**Eif3g (Eukaryotic translation initiation factor 3 subunit G), Cricetulus griseus**

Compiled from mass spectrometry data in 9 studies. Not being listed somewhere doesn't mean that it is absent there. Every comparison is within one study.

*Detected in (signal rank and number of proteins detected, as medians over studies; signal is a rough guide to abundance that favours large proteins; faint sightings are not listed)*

V79 cells [rank 260 of 2200 (1 study)]
CHO-K1 cells [rank 400 of 3000 (5 studies, 160 to 660)]
CHO-K1GS cells [rank 590 of 4700 (1 study)]
CHO cells [rank 300 of 1100 (1 study)]

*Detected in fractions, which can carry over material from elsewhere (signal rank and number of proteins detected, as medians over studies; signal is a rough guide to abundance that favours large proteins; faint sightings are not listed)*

CHO cells, culture medium [rank 220 of 1400 (1 study)]
CHO cells, subcellular fractions pooled [rank 860 of 4600 (1 study)]

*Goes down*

concentrated feed (hyperosmolality) vs control medium addition, day 8 — CHO DP-12 cells in fed-batch suspension culture, day 8 — 1.9-fold (n=4)
day 7 vs day 3 of fed-batch cultivation — CHO-K1 cells from 2 L bioreactor fed-batch cultivations — 1.9-fold (n=3)

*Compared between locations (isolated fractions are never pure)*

small extracellular vesicles vs microvesicles, late death phase — Cricetulus griseus CHO-K1 cells — quantified only in EV late death (n=2)